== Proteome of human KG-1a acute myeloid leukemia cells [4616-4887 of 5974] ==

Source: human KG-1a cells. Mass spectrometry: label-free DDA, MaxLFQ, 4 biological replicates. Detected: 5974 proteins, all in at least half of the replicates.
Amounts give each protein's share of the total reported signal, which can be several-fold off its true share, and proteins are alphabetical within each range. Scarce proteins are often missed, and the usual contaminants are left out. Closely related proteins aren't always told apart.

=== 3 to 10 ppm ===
{"gene": "ACTR5", "name": "Actin-related protein 5"}
{"gene": "ACYP2", "name": "Acylphosphatase-2"}
{"gene": "AGO1", "name": "Protein argonaute-1"}
{"gene": "AHR", "name": "Aryl hydrocarbon receptor"}
{"gene": "ALAS1", "name": "5-aminolevulinate synthase, non-specific, mitochondrial"}
{"gene": "ALG2", "name": "Alpha-1,3/1,6-mannosyltransferase ALG2"}
{"gene": "ALG3", "name": "Dol-P-Man:Man(5)GlcNAc(2)-PP-Dol alpha-1,3-mannosyltransferase"}
{"gene": "ANKMY2", "name": "Ankyrin repeat and MYND domain-containing protein 2"}
{"gene": "ANTXR2", "name": "Anthrax toxin receptor 2"}
{"gene": "APOL3", "name": "Apolipoprotein L3"}
{"gene": "ARID4A", "name": "AT-rich interactive domain-containing protein 4A"}
{"gene": "ARIH2", "name": "E3 ubiquitin-protein ligase ARIH2"}
{"gene": "ARK2N", "name": "Protein ARK2N"}
{"gene": "ARL2BP", "name": "ADP-ribosylation factor-like protein 2-binding protein"}
{"gene": "ATG7", "name": "Ubiquitin-like modifier-activating enzyme ATG7"}
{"gene": "ATP2B1", "name": "Plasma membrane calcium-transporting ATPase 1"}
{"gene": "ATP8A1", "name": "Phospholipid-transporting ATPase IA"}
{"gene": "ATXN3", "name": "Ataxin-3"}
{"gene": "B3GAT3", "name": "Galactosylgalactosylxylosylprotein 3-beta-glucuronosyltransferase 3"}
{"gene": "BLOC1S1", "name": "Biogenesis of lysosome-related organelles complex 1 subunit 1"}
{"gene": "BNIP2", "name": "BCL2/adenovirus E1B 19 kDa protein-interacting protein 2"}
{"gene": "BRMS1", "name": "Breast cancer metastasis-suppressor 1"}
{"gene": "C2orf49", "name": "Ashwin"}
{"gene": "C3orf38", "name": "Uncharacterized protein C3orf38"}
{"gene": "CABIN1", "name": "Calcineurin-binding protein cabin-1"}
{"gene": "CARD16", "name": "Caspase recruitment domain-containing protein 16"}
{"gene": "CARNMT1", "name": "Carnosine N-methyltransferase"}
{"gene": "CBLL1", "name": "E3 ubiquitin-protein ligase Hakai"}
{"gene": "CC2D1B", "name": "Coiled-coil and C2 domain-containing protein 1B"}
{"gene": "CCDC59", "name": "Thyroid transcription factor 1-associated protein 26"}
{"gene": "CCNH", "name": "Cyclin-H"}
{"gene": "CCNY", "name": "Cyclin-Y"}
{"gene": "CCPG1", "name": "Cell cycle progression protein 1"}
{"gene": "CD46", "name": "Membrane cofactor protein"}
{"gene": "CDC20", "name": "Cell division cycle protein 20 homolog"}
{"gene": "CEP97", "name": "Centrosomal protein of 97 kDa"}
{"gene": "CERS4", "name": "Ceramide synthase 4"}
{"gene": "CGREF1", "name": "Cell growth regulator with EF hand domain protein 1"}
{"gene": "CHCHD1", "name": "Small ribosomal subunit protein mS37"}
{"gene": "CHCHD5", "name": "Coiled-coil-helix-coiled-coil-helix domain-containing protein 5"}
{"gene": "CIAO2A", "name": "Cytosolic iron-sulfur assembly component 2A"}
{"gene": "CKAP2L", "name": "Cytoskeleton-associated protein 2-like"}
{"gene": "CLCN7", "name": "H(+)/Cl(-) exchange transporter 7"}
{"gene": "CLK3", "name": "Dual specificity protein kinase CLK3"}
{"gene": "CLYBL", "name": "Citramalyl-CoA lyase, mitochondrial"}
{"gene": "CMC2", "name": "COX assembly mitochondrial protein 2 homolog"}
{"gene": "COBLL1", "name": "Cordon-bleu protein-like 1"}
{"gene": "COG1", "name": "Conserved oligomeric Golgi complex subunit 1"}
{"gene": "CREG1", "name": "Protein CREG1"}
{"gene": "CRELD2", "name": "Protein disulfide isomerase CRELD2"}
{"gene": "CRYL1", "name": "Lambda-crystallin homolog"}
{"gene": "CTU1", "name": "Cytoplasmic tRNA 2-thiolation protein 1"}
{"gene": "CUEDC2", "name": "CUE domain-containing protein 2"}
{"gene": "CYTH1", "name": "Cytohesin-1"}
{"gene": "DCAKD", "name": "Dephospho-CoA kinase domain-containing protein"}
{"gene": "DCP1B", "name": "mRNA-decapping enzyme 1B"}
{"gene": "DENND4B", "name": "DENN domain-containing protein 4B"}
{"gene": "DENND4C", "name": "DENN domain-containing protein 4C"}
{"gene": "DHRS4", "name": "Dehydrogenase/reductase SDR family member 4"}
{"gene": "DHX57", "name": "Putative ATP-dependent RNA helicase DHX57"}
{"gene": "DLGAP4", "name": "Disks large-associated protein 4"}
{"gene": "DNMT3B", "name": "DNA (cytosine-5)-methyltransferase 3B"}
{"gene": "DPCD", "name": "Protein DPCD"}
{"gene": "DPP8", "name": "Dipeptidyl peptidase 8"}
{"gene": "DUS1L", "name": "tRNA-dihydrouridine(16/17) synthase [NAD(P)(+)]-like"}
{"gene": "EARS2", "name": "Nondiscriminating glutamyl-tRNA synthetase EARS2, mitochondrial"}
{"gene": "ECD", "name": "Protein ecdysoneless homolog"}
{"gene": "EIF4ENIF1", "name": "Eukaryotic translation initiation factor 4E transporter"}
{"gene": "ENPP4", "name": "Bis(5'-adenosyl)-triphosphatase ENPP4"}
{"gene": "ERCC4", "name": "DNA repair endonuclease XPF"}
{"gene": "EVI2B", "name": "Protein EVI2B"}
{"gene": "EYA3", "name": "Protein phosphatase EYA3"}
{"gene": "FAM111A", "name": "Serine protease FAM111A"}
{"gene": "FAM117A", "name": "Protein FAM117A"}
{"gene": "FAM20B", "name": "Glycosaminoglycan xylosylkinase"}
{"gene": "FAM241A", "name": "Uncharacterized protein FAM241A"}
{"gene": "FAR2", "name": "Fatty acyl-CoA reductase 2"}
{"gene": "FAS", "name": "Tumor necrosis factor receptor superfamily member 6"}
{"gene": "FASTKD1", "name": "FAST kinase domain-containing protein 1, mitochondrial"}
{"gene": "FBXO22", "name": "F-box only protein 22"}
{"gene": "FBXO30", "name": "F-box only protein 30"}
{"gene": "FDX2", "name": "Ferredoxin-2, mitochondrial"}
{"gene": "FPGS", "name": "Folylpolyglutamate synthase, mitochondrial"}
{"gene": "FRMD8", "name": "FERM domain-containing protein 8"}
{"gene": "FSAF1", "name": "40S small subunit processome assembly factor 1"}
{"gene": "FTSJ1", "name": "tRNA (cytidine(32)/guanosine(34)-2'-O)-methyltransferase"}
{"gene": "FYCO1", "name": "FYVE and coiled-coil domain-containing protein 1"}
{"gene": "GABARAP", "name": "Gamma-aminobutyric acid receptor-associated protein"}
{"gene": "GATA2", "name": "Endothelial transcription factor GATA-2"}
{"gene": "GCC2", "name": "GRIP and coiled-coil domain-containing protein 2"}
{"gene": "GCOM1", "name": "DNA-directed RNA polymerase II subunit GRINL1A"}
{"gene": "GFI1", "name": "Zinc finger protein Gfi-1"}
{"gene": "GFI1B", "name": "Zinc finger protein Gfi-1b"}
{"gene": "GINS2", "name": "DNA replication complex GINS protein PSF2"}
{"gene": "GLA", "name": "Alpha-galactosidase A"}
{"gene": "GMEB1", "name": "Glucocorticoid modulatory element-binding protein 1"}
{"gene": "GNG7", "name": "Guanine nucleotide-binding protein G(I)/G(S)/G(O) subunit gamma-7"}
{"gene": "GOLM2", "name": "Protein GOLM2"}
{"gene": "GPR107", "name": "Protein GPR107"}
{"gene": "GTF2H1", "name": "General transcription factor IIH subunit 1"}
{"gene": "GTPBP6", "name": "Putative GTP-binding protein 6"}
{"gene": "GXYLT1", "name": "Glucoside xylosyltransferase 1"}
{"gene": "H7C417", "name": "CRAL-TRIO domain-containing protein"}
{"gene": "HEBP2", "name": "Heme-binding protein 2"}
{"gene": "HECTD3", "name": "E3 ubiquitin-protein ligase HECTD3"}
{"gene": "HIRA", "name": "Protein HIRA"}
{"gene": "HMGCR", "name": "3-hydroxy-3-methylglutaryl-coenzyme A reductase"}
{"gene": "HPS6", "name": "BLOC-2 complex member HPS6"}
{"gene": "HUS1", "name": "Checkpoint protein HUS1"}
{"gene": "HYCC1", "name": "Hyccin"}
{"gene": "IFIT1", "name": "Antiviral innate immune response effector IFIT1"}
{"gene": "IFT27", "name": "Intraflagellar transport protein 27 homolog"}
{"gene": "IL32", "name": "Interleukin-32"}
{"gene": "ING1", "name": "Inhibitor of growth protein 1"}
{"gene": "ING5", "name": "Inhibitor of growth protein 5"}
{"gene": "IRAK1", "name": "Interleukin-1 receptor-associated kinase 1"}
{"gene": "JMJD6", "name": "Bifunctional arginine demethylase and lysyl-hydroxylase JMJD6"}
{"gene": "KLC4", "name": "Kinesin light chain 4"}
{"gene": "KMT2B", "name": "Histone-lysine N-methyltransferase 2B"}
{"gene": "KNSTRN", "name": "Small kinetochore-associated protein"}
{"gene": "KRIT1", "name": "Krev interaction trapped protein 1"}
{"gene": "KRTCAP2", "name": "Dolichyl-diphosphooligosaccharide--protein glycosyltransferase subunit KCP2"}
{"gene": "LAMTOR2", "name": "Ragulator complex protein LAMTOR2"}
{"gene": "LGALS12", "name": "Galectin-12"}
{"gene": "LMF2", "name": "Lipase maturation factor 2"}
{"gene": "LPIN1", "name": "Phosphatidate phosphatase LPIN1"}
{"gene": "LRRC41", "name": "Leucine-rich repeat-containing protein 41"}
{"gene": "LRWD1", "name": "Leucine-rich repeat and WD repeat-containing protein 1"}
{"gene": "LYRM7", "name": "Complex III assembly factor LYRM7"}
{"gene": "MALT1", "name": "Mucosa-associated lymphoid tissue lymphoma translocation protein 1"}
{"gene": "MAN1B1", "name": "Endoplasmic reticulum mannosyl-oligosaccharide 1,2-alpha-mannosidase"}
{"gene": "MAP3K4", "name": "Mitogen-activated protein kinase kinase kinase 4"}
{"gene": "MBD4", "name": "Methyl-CpG-binding domain protein 4"}
{"gene": "MCRS1", "name": "Microspherule protein 1"}
{"gene": "MED18", "name": "Mediator of RNA polymerase II transcription subunit 18"}
{"gene": "MED20", "name": "Mediator of RNA polymerase II transcription subunit 20"}
{"gene": "MED6", "name": "Mediator of RNA polymerase II transcription subunit 6"}
{"gene": "MFSD10", "name": "Major facilitator superfamily domain-containing protein 10"}
{"gene": "MICU1", "name": "Calcium uptake protein 1, mitochondrial"}
{"gene": "MIS12", "name": "Protein MIS12 homolog"}
{"gene": "MIS18A", "name": "Protein Mis18-alpha"}
{"gene": "MMGT1", "name": "ER membrane protein complex subunit 5"}
{"gene": "MMRN1", "name": "Multimerin-1"}
{"gene": "MOSPD2", "name": "Motile sperm domain-containing protein 2"}
{"gene": "MRFAP1", "name": "MORF4 family-associated protein 1"}
{"gene": "MRPL21", "name": "Large ribosomal subunit protein bL21m"}
{"gene": "MRPS18C", "name": "Small ribosomal subunit protein bS18m"}
{"gene": "MRTFA", "name": "Myocardin-related transcription factor A"}
{"gene": "MSL2", "name": "E3 ubiquitin-protein ligase MSL2"}
{"gene": "MSRB2", "name": "Methionine-R-sulfoxide reductase B2, mitochondrial"}
{"gene": "MT-ATP8", "name": "ATP synthase F(0) complex subunit 8"}
{"gene": "MTG1", "name": "Mitochondrial ribosome-associated GTPase 1"}
{"gene": "MTHFSD", "name": "Methenyltetrahydrofolate synthase domain-containing protein"}
{"gene": "MVB12A", "name": "Multivesicular body subunit 12A"}
{"gene": "MZT2A", "name": "Mitotic-spindle organizing protein 2A"}
{"gene": "NDUFA11", "name": "NADH dehydrogenase [ubiquinone] 1 alpha subcomplex subunit 11"}
{"gene": "NDUFC1", "name": "NADH dehydrogenase [ubiquinone] 1 subunit C1, mitochondrial"}
{"gene": "NKAPD1", "name": "Uncharacterized protein NKAPD1"}
{"gene": "NME7", "name": "Nucleoside diphosphate kinase homolog 7"}
{"gene": "NOTCH1", "name": "Neurogenic locus notch homolog protein 1"}
{"gene": "NR2C2", "name": "Nuclear receptor subfamily 2 group C member 2"}
{"gene": "NRROS", "name": "Transforming growth factor beta activator LRRC33"}
{"gene": "NSL1", "name": "Kinetochore-associated protein NSL1 homolog"}
{"gene": "NSUN6", "name": "tRNA (cytosine(72)-C(5))-methyltransferase NSUN6"}
{"gene": "NUP42", "name": "Nucleoporin NUP42"}
{"gene": "ODR4", "name": "Protein odr-4 homolog"}
{"gene": "ORC1", "name": "Origin recognition complex subunit 1"}
{"gene": "ORC5", "name": "Origin recognition complex subunit 5"}
{"gene": "PARG", "name": "Poly(ADP-ribose) glycohydrolase"}
{"gene": "PBXIP1", "name": "Pre-B-cell leukemia transcription factor-interacting protein 1"}
{"gene": "PCBD1", "name": "Pterin-4-alpha-carbinolamine dehydratase"}
{"gene": "PCGF1", "name": "Polycomb group RING finger protein 1"}
{"gene": "PDPK1/PDPK2P", "name": "3-phosphoinositide-dependent protein kinase 1"}
{"gene": "PGPEP1", "name": "Pyroglutamyl-peptidase 1"}
{"gene": "PIGG", "name": "GPI ethanolamine phosphate transferase 2, catalytic subunit"}
{"gene": "PIK3CG", "name": "Phosphatidylinositol 4,5-bisphosphate 3-kinase catalytic subunit gamma isoform"}
{"gene": "PIP4K2C", "name": "Phosphatidylinositol 5-phosphate 4-kinase type-2 gamma"}
{"gene": "PLCL2", "name": "Inactive phospholipase C-like protein 2"}
{"gene": "POLR2L", "name": "DNA-directed RNA polymerases I, II, and III subunit RPABC5"}
{"gene": "PPP1R11", "name": "E3 ubiquitin-protein ligase PPP1R11"}
{"gene": "PPP2CB", "name": "Serine/threonine-protein phosphatase 2A catalytic subunit beta isoform"}
{"gene": "PRKAR1B", "name": "cAMP-dependent protein kinase type I-beta regulatory subunit"}
{"gene": "PRMT7", "name": "Protein arginine N-methyltransferase 7"}
{"gene": "PRXL2B", "name": "Prostamide/prostaglandin F synthase"}
{"gene": "PUS7L", "name": "Pseudouridylate synthase PUS7L"}
{"gene": "RAB23", "name": "Ras-related protein Rab-23"}
{"gene": "RAD51", "name": "DNA repair protein RAD51 homolog 1"}
{"gene": "RALGAPB", "name": "Ral GTPase-activating protein subunit beta"}
{"gene": "RANBP6", "name": "Ran-binding protein 6"}
{"gene": "RAP2C", "name": "Ras-related protein Rap-2c"}
{"gene": "RAPGEF6", "name": "Rap guanine nucleotide exchange factor 6"}
{"gene": "RBCK1", "name": "RanBP-type and C3HC4-type zinc finger-containing protein 1"}
{"gene": "RBMY1A1/RBMY1D/RBMY1E/…", "name": "RNA-binding motif protein, Y chromosome, family 1 member A1"}
{"gene": "RFX5", "name": "DNA-binding protein RFX5"}
{"gene": "RIGI", "name": "Antiviral innate immune response receptor RIG-I"}
{"gene": "RIN3", "name": "Ras and Rab interactor 3"}
{"gene": "RIPK2", "name": "Receptor-interacting serine/threonine-protein kinase 2"}
{"gene": "RNF220", "name": "E3 ubiquitin-protein ligase RNF220"}
{"gene": "RP2", "name": "Protein XRP2"}
{"gene": "RP9", "name": "Retinitis pigmentosa 9 protein"}
{"gene": "RRN3", "name": "RNA polymerase I-specific transcription initiation factor RRN3"}
{"gene": "SAMD1", "name": "Sterile alpha motif domain-containing protein 1"}
{"gene": "SBF1", "name": "Myotubularin-related protein 5"}
{"gene": "SCO2", "name": "Protein SCO2 homolog, mitochondrial"}
{"gene": "SDHAF2", "name": "Succinate dehydrogenase assembly factor 2, mitochondrial"}
{"gene": "SDHAF4", "name": "Succinate dehydrogenase assembly factor 4, mitochondrial"}
{"gene": "SELENOT", "name": "Thioredoxin reductase-like selenoprotein T"}
{"gene": "SELL", "name": "L-selectin"}
{"gene": "SENP3", "name": "Sentrin-specific protease 3"}
{"gene": "SETDB1", "name": "Histone-lysine N-methyltransferase SETDB1"}
{"gene": "SHCBP1", "name": "SHC SH2 domain-binding protein 1"}
{"gene": "SHFL", "name": "Shiftless antiviral inhibitor of ribosomal frameshifting protein"}
{"gene": "SIAE", "name": "Sialate O-acetylesterase"}
{"gene": "SKA3", "name": "Spindle and kinetochore-associated protein 3"}
{"gene": "SLC12A6", "name": "Solute carrier family 12 member 6"}
{"gene": "SLC25A32", "name": "Solute carrier family 25 member 32"}
{"gene": "SLC39A8", "name": "Metal cation symporter ZIP8"}
{"gene": "SLC5A6", "name": "Sodium-dependent multivitamin transporter"}
{"gene": "SMAD1", "name": "Mothers against decapentaplegic homolog 1"}
{"gene": "SMYD2", "name": "N-lysine methyltransferase SMYD2"}
{"gene": "SNX15", "name": "Sorting nexin-15"}
{"gene": "SOS1", "name": "Son of sevenless homolog 1"}
{"gene": "SPAG5", "name": "Sperm-associated antigen 5"}
{"gene": "SPG11", "name": "Spatacsin"}
{"gene": "SRFBP1", "name": "Serum response factor-binding protein 1"}
{"gene": "STAMBPL1", "name": "AMSH-like protease"}
{"gene": "STARD7", "name": "StAR-related lipid transfer protein 7, mitochondrial"}
{"gene": "STK38L", "name": "Serine/threonine-protein kinase 38-like"}
{"gene": "STON1", "name": "Stonin-1"}
{"gene": "STON2", "name": "Stonin-2"}
{"gene": "STX12", "name": "Syntaxin-12"}
{"gene": "STX16", "name": "Syntaxin-16"}
{"gene": "STX6", "name": "Syntaxin-6"}
{"gene": "SURF2", "name": "Surfeit locus protein 2"}
{"gene": "SYTL1", "name": "Synaptotagmin-like protein 1"}
{"gene": "TADA3", "name": "Transcriptional adapter 3"}
{"gene": "TAF8", "name": "Transcription initiation factor TFIID subunit 8"}
{"gene": "TBCEL", "name": "Tubulin-specific chaperone cofactor E-like protein"}
{"gene": "TCAF1", "name": "TRPM8 channel-associated factor 1"}
{"gene": "THEMIS2", "name": "Protein THEMIS2"}
{"gene": "TJAP1", "name": "Tight junction-associated protein 1"}
{"gene": "TLE5", "name": "TLE family member 5"}
{"gene": "TMBIM6", "name": "Bax inhibitor 1"}
{"gene": "TMEM160", "name": "Transmembrane protein 160"}
{"gene": "TMEM201", "name": "Transmembrane protein 201"}
{"gene": "TMF1", "name": "TATA element modulatory factor"}
{"gene": "TNRC6B", "name": "Trinucleotide repeat-containing gene 6B protein"}
{"gene": "TOM1", "name": "Target of Myb1 membrane trafficking protein"}
{"gene": "TOMM6", "name": "Mitochondrial import receptor subunit TOM6 homolog"}
{"gene": "TP53I3", "name": "Quinone oxidoreductase PIG3"}
{"gene": "TRADD", "name": "Tumor necrosis factor receptor type 1-associated DEATH domain protein"}
{"gene": "TRAPPC13", "name": "Trafficking protein particle complex subunit 13"}
{"gene": "TRAPPC9", "name": "Trafficking protein particle complex subunit 9"}
{"gene": "TRIO", "name": "Triple functional domain protein"}
{"gene": "TSSC4", "name": "U5 small nuclear ribonucleoprotein TSSC4"}
{"gene": "TTC38", "name": "Tetratricopeptide repeat protein 38"}
{"gene": "UBL7", "name": "Ubiquitin-like protein 7"}
{"gene": "UBN1", "name": "Ubinuclein-1"}
{"gene": "UBR3", "name": "E3 ubiquitin-protein ligase UBR3"}
{"gene": "ULK3", "name": "Serine/threonine-protein kinase ULK3"}
{"gene": "UQCC4", "name": "Ubiquinol-cytochrome c reductase complex assembly factor 4"}
{"gene": "UVRAG", "name": "UV radiation resistance-associated gene protein"}
{"gene": "VHL", "name": "von Hippel-Lindau disease tumor suppressor"}
{"gene": "VPS39", "name": "Vam6/Vps39-like protein"}
{"gene": "VTI1A", "name": "Vesicle transport through interaction with t-SNAREs homolog 1A"}
{"gene": "WASF1", "name": "Actin-binding protein WASF1"}
{"gene": "WDR41", "name": "WD repeat-containing protein 41"}
{"gene": "YJU2", "name": "Splicing factor YJU2"}
{"gene": "ZCCHC17", "name": "Zinc finger CCHC domain-containing protein 17"}
{"gene": "ZHX2", "name": "Zinc fingers and homeoboxes protein 2"}
{"gene": "ZNF512B", "name": "Zinc finger protein 512B"}
{"gene": "ZNF644", "name": "Zinc finger protein 644"}